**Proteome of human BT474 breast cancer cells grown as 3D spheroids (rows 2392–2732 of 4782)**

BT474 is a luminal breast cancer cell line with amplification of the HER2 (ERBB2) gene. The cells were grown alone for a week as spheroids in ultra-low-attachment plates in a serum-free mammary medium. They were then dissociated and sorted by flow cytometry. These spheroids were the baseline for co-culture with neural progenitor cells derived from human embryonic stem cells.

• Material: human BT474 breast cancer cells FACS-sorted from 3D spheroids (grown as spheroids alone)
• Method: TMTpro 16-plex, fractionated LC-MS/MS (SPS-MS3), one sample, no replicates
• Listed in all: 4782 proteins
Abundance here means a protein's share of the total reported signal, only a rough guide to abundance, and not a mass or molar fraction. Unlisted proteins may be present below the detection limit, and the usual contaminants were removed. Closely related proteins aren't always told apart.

| rank | gene | abundance (ppm) |
| --- | --- | --- |
| 2392 | SQOR | 59 |
| 2393 | IDI1 | 59 |
| 2394 | UFSP2 | 59 |
| 2395 | PRKAR2B | 59 |
| 2396 | GEMIN5 | 59 |
| 2397 | PDS5A | 59 |
| 2398 | WASHC5 | 59 |
| 2399 | METAP1 | 59 |
| 2400 | GSDME | 58 |
| 2401 | BIN1 | 58 |
| 2402 | RABGGTA | 58 |
| 2403 | GLG1 | 58 |
| 2404 | MAN2B2 | 58 |
| 2405 | RFX1 | 58 |
| 2406 | PREPL | 58 |
| 2407 | A1CF | 58 |
| 2408 | TAX1BP3 | 58 |
| 2409 | EXOC1 | 58 |
| 2410 | NOMO2 | 58 |
| 2411 | STXBP3 | 58 |
| 2412 | POLR1G | 58 |
| 2413 | GPX4 | 58 |
| 2414 | CHMP2B | 58 |
| 2415 | PML | 57 |
| 2416 | ZFPL1 | 57 |
| 2417 | DDX47 | 57 |
| 2418 | ATP5PD | 57 |
| 2419 | C5orf22 | 57 |
| 2420 | ARHGEF12 | 57 |
| 2421 | RBM33 | 57 |
| 2422 | NOB1 | 57 |
| 2423 | ENO3 | 57 |
| 2424 | SUZ12 | 57 |
| 2425 | ALDH16A1 | 57 |
| 2426 | MRPL51 | 57 |
| 2427 | ATP6V1D | 57 |
| 2428 | ACYP1 | 57 |
| 2429 | FIS1 | 57 |
| 2430 | PRMT6 | 57 |
| 2431 | CDC27 | 57 |
| 2432 | NES | 57 |
| 2433 | USP48 | 57 |
| 2434 | MAPKAPK2 | 57 |
| 2435 | MOCS3 | 57 |
| 2436 | PPM1F | 57 |
| 2437 | TAX1BP1 | 57 |
| 2438 | SURF6 | 57 |
| 2439 | RNH1 | 57 |
| 2440 | EXOSC4 | 56 |
| 2441 | TOMM70 | 56 |
| 2442 | VPS51 | 56 |
| 2443 | RBM19 | 56 |
| 2444 | CLEC16A | 56 |
| 2445 | GPHN | 56 |
| 2446 | WDR11 | 56 |
| 2447 | DHPS | 56 |
| 2448 | DHRS4 | 56 |
| 2449 | CLK2 | 56 |
| 2450 | DPF2 | 56 |
| 2451 | CYFIP2 | 56 |
| 2452 | MED18 | 56 |
| 2453 | FTL | 56 |
| 2454 | PDE4DIP | 56 |
| 2455 | CTDP1 | 56 |
| 2456 | TAF6 | 56 |
| 2457 | MAP7 | 56 |
| 2458 | PFDN5 | 56 |
| 2459 | DERA | 56 |
| 2460 | NUP188 | 56 |
| 2461 | MYO1D | 55 |
| 2462 | BIRC2 | 55 |
| 2463 | SORT1 | 55 |
| 2464 | NAA35 | 55 |
| 2465 | PANK4 | 55 |
| 2466 | PNISR | 55 |
| 2467 | KDM5C | 55 |
| 2468 | MAL2 | 55 |
| 2469 | BAG5 | 55 |
| 2470 | SRP72 | 55 |
| 2471 | NOP9 | 55 |
| 2472 | NIP7 | 55 |
| 2473 | RTN4 | 55 |
| 2474 | KIF21A | 54 |
| 2475 | EDC3 | 54 |
| 2476 | COMMD1 | 54 |
| 2477 | MEPCE | 54 |
| 2478 | LRRFIP2 | 54 |
| 2479 | RANBP9 | 54 |
| 2480 | FAM98A | 54 |
| 2481 | CAB39L | 54 |
| 2482 | NOL10 | 54 |
| 2483 | HELZ | 54 |
| 2484 | UROD | 54 |
| 2485 | RAB21 | 54 |
| 2486 | ZC3H18 | 54 |
| 2487 | ATPAF1 | 54 |
| 2488 | SEC24A | 54 |
| 2489 | EIF2B5 | 54 |
| 2490 | TRAPPC2L | 53 |
| 2491 | COIL | 53 |
| 2492 | PRPS1 | 53 |
| 2493 | ARHGAP17 | 53 |
| 2494 | PIP4K2A | 53 |
| 2495 | RPP25L | 53 |
| 2496 | ATXN2 | 53 |
| 2497 | RPS29 | 53 |
| 2498 | STK4 | 53 |
| 2499 | U2AF1 | 53 |
| 2500 | CA12 | 53 |
| 2501 | ZFYVE1 | 53 |
| 2502 | PARD3 | 53 |
| 2503 | DHX36 | 53 |
| 2504 | MRPS25 | 53 |
| 2505 | EIF2B2 | 53 |
| 2506 | NCOR1 | 53 |
| 2507 | OPTN | 53 |
| 2508 | TUBGCP2 | 52 |
| 2509 | MAPRE2 | 52 |
| 2510 | APMAP | 52 |
| 2511 | CHMP4B | 52 |
| 2512 | WASL | 52 |
| 2513 | DAB2 | 52 |
| 2514 | ARHGAP5 | 52 |
| 2515 | TRAPPC6B | 52 |
| 2516 | EEF1AKMT4 | 52 |
| 2517 | ATG5 | 52 |
| 2518 | DECR2 | 52 |
| 2519 | DDHD2 | 52 |
| 2520 | LSM3 | 52 |
| 2521 | TACC2 | 52 |
| 2522 | DAXX | 52 |
| 2523 | MRPL22 | 52 |
| 2524 | CDCP1 | 52 |
| 2525 | VPS29 | 52 |
| 2526 | SLC1A5 | 52 |
| 2527 | CCDC12 | 52 |
| 2528 | GAMT | 52 |
| 2529 | CCDC50 | 52 |
| 2530 | C17orf75 | 52 |
| 2531 | NMD3 | 52 |
| 2532 | PPP2R5A | 52 |
| 2533 | TRADD | 52 |
| 2534 | MIF | 52 |
| 2535 | DCTN3 | 52 |
| 2536 | TXNDC12 | 51 |
| 2537 | LGALS3BP | 51 |
| 2538 | MRPL58 | 51 |
| 2539 | QRICH1 | 51 |
| 2540 | CPVL | 51 |
| 2541 | CDC123 | 51 |
| 2542 | AAAS | 51 |
| 2543 | MYO5C | 51 |
| 2544 | EXOSC5 | 51 |
| 2545 | VAV2 | 51 |
| 2546 | ACP2 | 51 |
| 2547 | FUT8 | 51 |
| 2548 | CDC34 | 51 |
| 2549 | FN1 | 51 |
| 2550 | PPP1R12C | 51 |
| 2551 | AAMP | 51 |
| 2552 | ELP6 | 51 |
| 2553 | TFCP2 | 51 |
| 2554 | ZC3H14 | 51 |
| 2555 | PLRG1 | 51 |
| 2556 | CAMK1D | 51 |
| 2557 | RAC2 | 51 |
| 2558 | GOLM1 | 51 |
| 2559 | BCAT1 | 50 |
| 2560 | MON2 | 50 |
| 2561 | PALM2AKAP2 | 50 |
| 2562 | ACTC1 | 50 |
| 2563 | NUDT1 | 50 |
| 2564 | FDXR | 50 |
| 2565 | RRP15 | 50 |
| 2566 | MRPS26 | 50 |
| 2567 | KIF13A | 50 |
| 2568 | STRIP1 | 50 |
| 2569 | ANKRD28 | 50 |
| 2570 | PSMF1 | 50 |
| 2571 | RBFOX2 | 50 |
| 2572 | HMGA1 | 50 |
| 2573 | CHLSN | 50 |
| 2574 | SYTL4 | 50 |
| 2575 | KCTD15 | 50 |
| 2576 | STX4 | 50 |
| 2577 | NDUFA6 | 50 |
| 2578 | USP24 | 50 |
| 2579 | DCAF13 | 50 |
| 2580 | UTP14A | 50 |
| 2581 | PRIM1 | 49 |
| 2582 | ESF1 | 49 |
| 2583 | MTMR6 | 49 |
| 2584 | LCMT1 | 49 |
| 2585 | FHOD1 | 49 |
| 2586 | ARL8A | 49 |
| 2587 | ADI1 | 49 |
| 2588 | MAGI1 | 49 |
| 2589 | H1-10 | 49 |
| 2590 | SCLY | 49 |
| 2591 | AKT1 | 49 |
| 2592 | NDE1 | 49 |
| 2593 | PELP1 | 49 |
| 2594 | NUDT14 | 49 |
| 2595 | ADISSP | 49 |
| 2596 | TTC39C | 49 |
| 2597 | MICOS13 | 49 |
| 2598 | COL6A1 | 49 |
| 2599 | APIP | 49 |
| 2600 | ANKRD13A | 49 |
| 2601 | RPL39P5 | 49 |
| 2602 | REL | 49 |
| 2603 | ATG7 | 49 |
| 2604 | REXO2 | 49 |
| 2605 | SORBS3 | 48 |
| 2606 | RXRB | 48 |
| 2607 | PTPRK | 48 |
| 2608 | SRFBP1 | 48 |
| 2609 | DNAJA3 | 48 |
| 2610 | DEPTOR | 48 |
| 2611 | EXOC5 | 48 |
| 2612 | CDKN2AIP | 48 |
| 2613 | ACY1 | 48 |
| 2614 | AMOT | 48 |
| 2615 | SDHB | 48 |
| 2616 | DFFA | 48 |
| 2617 | DNASE2 | 48 |
| 2618 | AP3S1 | 48 |
| 2619 | PTGR3 | 48 |
| 2620 | IBA57 | 48 |
| 2621 | GGA3 | 48 |
| 2622 | MAGED1 | 48 |
| 2623 | GNL1 | 48 |
| 2624 | AKAP8 | 47 |
| 2625 | TRIM21 | 47 |
| 2626 | CLTA | 47 |
| 2627 | CDK16 | 47 |
| 2628 | ZNF26 | 47 |
| 2629 | APP | 47 |
| 2630 | UBE2C | 47 |
| 2631 | PIK3R1 | 47 |
| 2632 | ATG2A | 47 |
| 2633 | SEC24B | 47 |
| 2634 | PDE12 | 47 |
| 2635 | RRAS | 47 |
| 2636 | PLCB4 | 47 |
| 2637 | PDXK | 47 |
| 2638 | CSTF2T | 47 |
| 2639 | UPF3B | 47 |
| 2640 | RAD18 | 47 |
| 2641 | PWP1 | 47 |
| 2642 | WRNIP1 | 46 |
| 2643 | HDHD3 | 46 |
| 2644 | OCLN | 46 |
| 2645 | ARAF | 46 |
| 2646 | MIA3 | 46 |
| 2647 | DNAH9 | 46 |
| 2648 | SURF2 | 46 |
| 2649 | GALM | 46 |
| 2650 | STX6 | 46 |
| 2651 | NDRG3 | 46 |
| 2652 | GNAQ | 46 |
| 2653 | MRPL54 | 46 |
| 2654 | RABEPK | 46 |
| 2655 | KYNU | 46 |
| 2656 | RNASET2 | 46 |
| 2657 | HNMT | 45 |
| 2658 | BMS1 | 45 |
| 2659 | TSC22D4 | 45 |
| 2660 | SAAL1 | 45 |
| 2661 | SUGP2 | 45 |
| 2662 | TNPO3 | 45 |
| 2663 | COL5A1 | 45 |
| 2664 | NUP85 | 45 |
| 2665 | PHAX | 45 |
| 2666 | RPS23 | 45 |
| 2667 | TUBA4A | 45 |
| 2668 | TMSB4X | 45 |
| 2669 | POLR1B | 45 |
| 2670 | VPS33B | 45 |
| 2671 | SCAF4 | 45 |
| 2672 | UBE2A | 45 |
| 2673 | PRCC | 45 |
| 2674 | REEP5 | 45 |
| 2675 | USP13 | 45 |
| 2676 | MAP2K1 | 44 |
| 2677 | STAG1 | 44 |
| 2678 | BAG3 | 44 |
| 2679 | TNPO2 | 44 |
| 2680 | GSE1 | 44 |
| 2681 | ARID4B | 44 |
| 2682 | POLR2E | 44 |
| 2683 | MINK1 | 44 |
| 2684 | NDUFA10 | 44 |
| 2685 | CKS1B | 44 |
| 2686 | ACBD6 | 44 |
| 2687 | STOM | 44 |
| 2688 | SIPA1L1 | 44 |
| 2689 | THBS1 | 44 |
| 2690 | POLD3 | 44 |
| 2691 | POU2F1 | 44 |
| 2692 | CCNDBP1 | 44 |
| 2693 | CFAP298 | 44 |
| 2694 | NELFA | 44 |
| 2695 | EXOSC9 | 44 |
| 2696 | SNF8 | 44 |
| 2697 | ARHGEF16 | 44 |
| 2698 | ZYX | 44 |
| 2699 | GIT1 | 44 |
| 2700 | ZW10 | 44 |
| 2701 | BCL2L1 | 44 |
| 2702 | GATB | 44 |
| 2703 | OSBPL9 | 44 |
| 2704 | PHF23 | 44 |
| 2705 | ADSL | 44 |
| 2706 | POLR2C | 44 |
| 2707 | USP32 | 44 |
| 2708 | ITGA5 | 44 |
| 2709 | TRAPPC12 | 43 |
| 2710 | PLIN2 | 43 |
| 2711 | SMYD5 | 43 |
| 2712 | MINPP1 | 43 |
| 2713 | HSPA2 | 43 |
| 2714 | KPNA6 | 43 |
| 2715 | RNGTT | 43 |
| 2716 | PHF10 | 43 |
| 2717 | RBM6 | 43 |
| 2718 | NSA2 | 43 |
| 2719 | PCNP | 43 |
| 2720 | RRAGC | 43 |
| 2721 | SDAD1 | 43 |
| 2722 | NUDT19 | 43 |
| 2723 | MRPL46 | 43 |
| 2724 | DNAAF5 | 43 |
| 2725 | UPF2 | 43 |
| 2726 | SNX15 | 43 |
| 2727 | BRMS1L | 43 |
| 2728 | BRD3 | 43 |
| 2729 | SNX8 | 43 |
| 2730 | CYB5R3 | 43 |
| 2731 | POLR1F | 43 |
| 2732 | IL18 | 43 |